Title: Stip1, Stress-induced-phosphoprotein 1 in Cricetulus griseus [G3I877]

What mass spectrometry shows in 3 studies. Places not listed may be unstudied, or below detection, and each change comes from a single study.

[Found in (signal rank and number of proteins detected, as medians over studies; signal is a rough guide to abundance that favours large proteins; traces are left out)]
CHO cells	no. 44 of 1100 (1 study)
CHO-K1 cells	no. 44 of 820 (2 studies, 43 to 46)

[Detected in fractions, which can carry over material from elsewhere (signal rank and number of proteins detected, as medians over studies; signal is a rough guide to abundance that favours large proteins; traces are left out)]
CHO-K1 cells, microvesicles	no. 49 of 300 (1 study)

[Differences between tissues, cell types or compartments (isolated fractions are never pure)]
Cricetulus griseus CHO-K1 cells | small extracellular vesicles vs microvesicles, logarithmic phase | 2.7-fold lower (n=2)